== Mus musculus Baiap2l1, BAR/IMD domain-containing adapter protein 2-like 1 ==

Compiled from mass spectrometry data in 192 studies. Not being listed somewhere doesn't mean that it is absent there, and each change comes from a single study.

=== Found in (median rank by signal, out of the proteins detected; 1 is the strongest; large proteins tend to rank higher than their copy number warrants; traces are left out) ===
  intestinal crypts: rank 410 of 4100 (1 study)
  MH22a cells: rank 520 of 6300 (1 study)
  colon epithelium (Mus musculus with Citrobacter rodentium): rank 560 of 6300 (1 study)
  type II pneumocytes: rank 360 of 1600 (1 study)
  gastric epithelial cells: rank 690 of 4400 (1 study)
  KPK cells: rank 720 of 3700 (1 study)
  intestine: rank 1100 of 7600 (3 studies, 890 to 2000)
  colon epithelial cells: rank 880 of 4700 (5 studies, 470 to 1700)
  KP-1 cells: rank 780 of 3600 (1 study)
  muscle stem cells: rank 1100 of 6900 (1 study)
  late 2-cell embryo: rank 970 of 5200 (2 studies, 880 to 1100)
  late 1-cell embryo: rank 1000 of 5200 (2 studies, 800 to 1200)
  MII oocytes: rank 1100 of 5200 (3 studies, 730 to 1100)
  lung fibroblasts: rank 1300 of 7100 (1 study)
  intestinal epithelial cells: rank 1300 of 7300 (1 study)
  lung adenocarcinoma cells: rank 1100 of 5500 (1 study)
  alveolar type 2 cells: rank 960 of 3700 (1 study)
  feces (microbial community with Mus musculus): rank 430 of 750 (1 study)
  4-cell embryo: rank 1100 of 3600 (2 studies, 970 to 1200)
  colonic mucus: rank 700 of 1500 (1 study)
  small intestine epithelium: rank 1200 of 4200 (2 studies, 750 to 1600)
  1-cell embryo: rank 900 of 2500 (1 study)
  stomach: rank 1600 of 7700 (3 studies, 1600 to 3100)
  jejunum: rank 1500 of 5400 (3 studies, 1100 to 2300)
  pancreas: rank 1800 of 7400 (2 studies, 1700 to 1900)
  iKras PDAC cells: rank 1500 of 5100 (1 study)
  large intestine: rank 1800 of 7300 (1 study)
  hepatoma cells: rank 2000 of 8600 (1 study)
  oocytes and preimplantation embryos: rank 1100 of 2600 (1 study)
  colon: rank 1700 of 6100 (6 studies, 1000 to 2400)
  Hepa 1-6 cells: rank 1800 of 6100 (2 studies, 990 to 2500)
  8-cell embryo: rank 1400 of 3900 (2 studies, 1200 to 1600)
  distal colon: rank 1800 of 6000 (1 study)
  mIMCD3 cells: rank 1800 of 5400 (1 study)
  AML12 cells: rank 1600 of 4100 (3 studies, 1400 to 2300)
  lung tumor-derived cells: rank 1000 of 1800 (1 study)
  small intestine: rank 1900 of 6000 (2 studies, 1600 to 2200)
  fibroblasts: rank 1700 of 4800 (1 study)
  proximal colon: rank 1900 of 5900 (1 study)
  lacrimal gland: rank 950 of 1500 (1 study)
  2-cell embryo: rank 1200 of 2200 (1 study)
  pancreatic cancer cells: rank 2100 of 7100 (1 study)
  pericytes: rank 1800 of 5000 (1 study)
  Neuro-2a cells: rank 2200 of 7200 (2 studies, 2100 to 2300)
  ileum: rank 2000 of 6100 (1 study)
  pancreatic epithelial cells: rank 1900 of 5400 (1 study)
  brain endothelial cells: rank 2000 of 5800 (2 studies, 1700 to 2300)
  C2C12 myotubes: rank 1600 of 3600 (3 studies, 1100 to 1800)
  morula: rank 1800 of 4300 (2 studies, 1500 to 2000)
  RIL-175 cells: rank 1200 of 1900 (1 study)
  saliva: rank 1300 of 2200 (1 study)
  intestinal organoids: rank 1900 of 4600 (3 studies, 1300 to 2800)
  cecum: rank 1800 of 4200 (1 study)
  Paneth cells (Mus musculus with Salmonella enterica): rank 1900 of 4600 (1 study)
  B16 cells: rank 2100 of 5600 (1 study)
  C2C12 cells: rank 2200 of 6100 (2 studies, 1800 to 2600)
  small cell lung cancer cells: rank 2100 of 5700 (1 study)
  Paneth cells: rank 2000 of 4600 (1 study)
  B16-F10 cells: rank 2700 of 7400 (1 study)
  colon (Mus musculus with Citrobacter rodentium): rank 2200 of 4700 (1 study)
  skin fibroblasts: rank 2400 of 5400 (1 study)
  embryo: rank 2400 of 5400 (2 studies, 910 to 3900)
  hepatocytes: rank 2800 of 7100 (2 studies, 1800 to 3800)
  pancreatic islets: rank 2900 of 7200 (4 studies, 2300 to 3700)
  lung: rank 2800 of 6300 (15 studies, middle half 2000 to 3300)
  liver: rank 2700 of 5700 (49 studies, middle half 1800 to 3200)
  submandibular gland: rank 2200 of 3900 (1 study)
  somites: rank 3100 of 7500 (1 study)
  sublingual gland: rank 2200 of 3900 (1 study)
  anterior presomitic mesoderm: rank 3200 of 7500 (1 study)
  MEF cells: rank 2700 of 5100 (1 study)
  MIN6 cells: rank 3400 of 8300 (1 study)
  kidney tubules: rank 3000 of 6600 (1 study)
  glomeruli: rank 3700 of 9700 (1 study)
  testis: rank 3600 of 8900 (2 studies, 2700 to 4600)
  posterior presomitic mesoderm: rank 3500 of 7400 (1 study)
  oocytes: rank 2600 of 3900 (3 studies, 2200 to 3800)
  paw skin: rank 3600 of 6900 (2 studies, 3500 to 3700)
  mini-oocytes: rank 3400 of 6000 (1 study)
  pancreatic cancer organoids: rank 3200 of 5100 (1 study)
  podocytes: rank 3900 of 7400 (1 study)
  cerebral cortex: rank 3700 of 6300 (1 study)
  brain: rank 4700 of 10000 (2 studies, 4300 to 5000)
  glomerulus: rank 4000 of 7400 (2 studies, 3500 to 4600)
  kidney: rank 4000 of 7100 (8 studies, middle half 3600 to 4600)
  primary myoblasts: rank 3700 of 6000 (1 study)
  NIH-3T3 cells: rank 4000 of 6800 (1 study)
  dorsal root ganglion: rank 4500 of 8800 (2 studies, 4500 to 4600)
  embryonic fibroblasts: rank 4000 of 6900 (7 studies, 1400 to 5500)
  CD8+ T cells: rank 4300 of 7700 (1 study)
  lung tumor: rank 3700 of 5500 (1 study)
  forebrain: rank 4500 of 7600 (1 study)
  kidney glomerulus: rank 5000 of 8800 (1 study)

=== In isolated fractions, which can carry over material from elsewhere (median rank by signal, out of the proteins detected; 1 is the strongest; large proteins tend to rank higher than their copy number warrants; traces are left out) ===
  liver, extracellular matrix: rank 330 of 2800 (1 study)
  lung, extracellular vesicles: rank 440 of 2600 (1 study)

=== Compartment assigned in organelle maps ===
  plasma membrane (UniProt gives cytoplasm and cytoskeleton): liver, E14TG2a cells

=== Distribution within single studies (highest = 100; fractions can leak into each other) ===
  MII oocytes 100, late 1-cell embryo 86, late 2-cell embryo 80, 4-cell embryo 75, down to blastocyst 28
  liver 100, kidney 64, brain 42
  stomach 100, small intestine 90, large intestine 82, liver 44, down to kidney 27
  fractions of 4T1 cells: small extracellular vesicles 100, large extracellular vesicles 42, 2800 g pellet 29, motile vesicles 25, down to blebbisomes 24

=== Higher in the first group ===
  24 h starvation vs untreated — cultured Kras-driven mouse cancer cells (PMXS vector control line) — 1.3x (n=3)
  C. rodentium-attached vs non-attached cells, wild-type infection at 6 dpi — EpCAM+ colonic epithelial cells sorted from distal colon of C57BL/6 mice — 1.4x (n=3)
  day 3 vs day 0 of reprogramming, wild-type — mouse embryonic fibroblasts and early iPSC colonies during reprogramming with Yamanaka factors — 2.3x (n=3)
  day 3 vs day 0 of reprogramming, CYLD-deficient — mouse embryonic fibroblasts and early iPSC colonies during reprogramming with Yamanaka factors — 2.4x (n=3)
  Ctu1 knockout vs control, both DMSO — mouse EPP2 pancreatic cancer cells with doxycycline-induced Cas9 — 1.6x (n=5)
  Elp3 knockout vs control, both DMSO — mouse EPP2 pancreatic cancer cells with doxycycline-induced Cas9 — 1.9x (n=5)
  Ctu1 knockout vs control, both with 50 nM rapamycin — mouse EPP2 pancreatic cancer cells with doxycycline-induced Cas9 — 2.1x (n=5)
  Elp3 knockout vs control, both with 50 nM rapamycin — mouse EPP2 pancreatic cancer cells with doxycycline-induced Cas9 — 2x (n=5)
  50 nM rapamycin (40 h) vs DMSO in Ctu1 knockout cells — mouse EPP2 pancreatic cancer cells with doxycycline-induced Cas9 — 1.7x (n=5)
  120 h vs 0 h — mouse embryonic stem cell-derived gastruloids — quantified only in 120 h (n=3)
  differentiated enterocyte-like state (Wnt inhibition with IWP-2) vs crypt-like state (Wnt stimulation with CHIR99021) — mini-gut organoids grown from mouse Lgr5+ intestinal stem cells in Matrigel — 1.7x (n=3)
  differentiated (Wnt inhibition, IWP-2) vs crypt-like (Wnt stimulation, CHIR99021) — mini-gut organoids grown in Matrigel from mouse Lgr5+ intestinal stem cells — 1.7x (n=3)
  Foxn1 overexpression vs GFP control, both in hypoxia — cultured mouse keratinocytes co-cultured with dermal fibroblasts — 1.6x
  ischemia-reperfusion injury vs sham, both on control diet — kidney of male mice — 1.5x (n=3)
  liver-specific Lonp1 knockout vs wild type — liver of mice — 2.3x (n=3)
  long-acting glucagon analogue vs vehicle, chow diet — liver of mice — 1.9x (n=4)
  GCN2iB vs DMSO, in normal arginine medium — mouse MBEC4 brain microvascular endothelial cells — 1.7x (n=3)
  postnatal day 5 vs day 2 — oocytes isolated from mouse ovaries — 1.8x (n=6)
  ERK inhibitor (24 h) vs DMSO — primary myoblasts isolated from mouse gastrocnemius muscle and expanded in culture — 3.2x (n=3)
  zygotene vs leptotene spermatocytes — sorted male germ cells from mouse testis — 2.4x (n=3)
  retinoic acid (36 h) vs untreated — in vitro cultured undifferentiated spermatogonia from mouse testis — 1.4x (n=3)

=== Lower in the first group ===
  Zbed6 knockout vs wild type — C2C12 mouse myoblast cells — 2.8x
  6-AN/Cys@ZIF-8 (24 h) vs untreated — mouse Hepa1-6 hepatoma cells — 1.8x (n=4)
  ethanol vs untreated, in wild-type cells — mouse kidney medullary (KM) cells — quantified only in WT untreated (n=3)
  bleomycin (21 days) vs PBS, in wild type — lung of adult C57BL/6J mice — 1.4x (n=3)
  lorlatinib vs DMSO — mouse lung tumor-derived cells expressing Eml4-Alk variant 1 — 3.2x (n=4)
  tirapazamine-resistant subline (kept in 5 µM tirapazamine) vs parental line — mouse MH22a hepatoma cells — 2.1x (n=3)
  postnatal day 15 vs day 10 — oocytes isolated from mouse ovaries — 2.1x (n=6)
  spared nerve injury vs sham surgery, 7 days after — sciatic nerve of 12-week-old male mice — 1.6x (n=6)
  spared nerve injury vs sham surgery, 14 days after — sciatic nerve of 4-week-old male mice — 1.7x (n=6)
  early pachytene vs zygotene spermatocytes — sorted male germ cells from mouse testis — 1.8x (n=3)

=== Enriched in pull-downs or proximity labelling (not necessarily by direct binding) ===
  TMEM192-3xHA anti-HA LysoIP vs untagged background, cells expressing human APOE3 — anti-HA lysosome immunoprecipitates from mouse Neuro-2a neuroblastoma cells — 2900x (n=3)

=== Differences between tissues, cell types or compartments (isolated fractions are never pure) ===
  MoVes vs small EVs — extracellular vesicles from mouse 4T1 breast cancer cells — 3.5x lower (n=3)
  kidney vs brain — Mus musculus — 1.5x higher (n=2)
  kidney vs liver, ZT4 — Mus musculus nuclear extract — 1.9x lower (n=3)
  kidney vs liver, ZT7 — Mus musculus nuclear extract — 2x lower (n=3)
  kidney vs liver, ZT10 — Mus musculus nuclear extract — 1.8x lower (n=3)
  liver vs brain — Mus musculus — 2.4x higher (n=2)
  lung vs liver, ZT7 — Mus musculus nuclear extract — 1.6x higher (n=3)
  lung vs liver, ZT10 — Mus musculus nuclear extract — 1.7x higher (n=3)

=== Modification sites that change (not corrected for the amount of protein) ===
  S261 phosphorylation (Q9DBJ3): HBSS starvation (1 h) vs fed DMEM, in ULK1-re-expressing cells — ULK1/ULK2 double knockout mouse embryonic fibroblasts — 1.8x lower (n=5)
  S281 phosphorylation (Q9DBJ3): day 3 vs day 1 after plating, Erk1 R84H — mouse NIH3T3 cell clones stably expressing human Erk1 — 2.8x lower (n=3)
  S421 phosphorylation (Q9DBJ3): HBSS starvation (1 h) vs fed DMEM, in ULK1-re-expressing cells — ULK1/ULK2 double knockout mouse embryonic fibroblasts — 1.9x lower (n=5)
  S421 phosphorylation (Q9DBJ3): day 3 vs day 1 after plating, Erk1 R84H — mouse NIH3T3 cell clones stably expressing human Erk1 — 5.5x lower (n=3)
  S421 phosphorylation (Q9DBJ3): day 3 vs day 1 after plating, Erk1 R84S — mouse NIH3T3 cell clones stably expressing human Erk1 — 2x lower (n=3)
  S421 phosphorylation (Q9DBJ3): BVD-523 vs no inhibitor, wild-type Erk1, day 3 — mouse NIH3T3 cell clones stably expressing human Erk1 — 2.9x lower (n=3)
  S421 phosphorylation (Q9DBJ3): BVD-523 vs no inhibitor, Erk1 R84S, day 3 — mouse NIH3T3 cell clones stably expressing human Erk1 — 3.4x lower (n=3)
  S421 phosphorylation (Q9DBJ3): full-length Fgfr2 overexpression vs GFP — mouse NMuMG mammary epithelial cells stably expressing the indicated construct — 1.7x lower (n=4)
  S421 phosphorylation (Q9DBJ3): Fgfr2 lacking exon 18 overexpression vs GFP — mouse NMuMG mammary epithelial cells stably expressing the indicated construct — quantified only in GFP control (n=4)
  T422 phosphorylation (Q9DBJ3): 32 °C vs 37 °C, both in 350 mOsm/l medium — quiescent primary lung fibroblasts from mice, grown to confluence in culture — 1.5x lower (n=2)
  Y274 phosphotyrosine (Q9DBJ3): Fgfr2 lacking exon 18 vs full-length Fgfr2 — mouse NMuMG mammary epithelial cells stably expressing the indicated construct — 1.7x higher (n=3)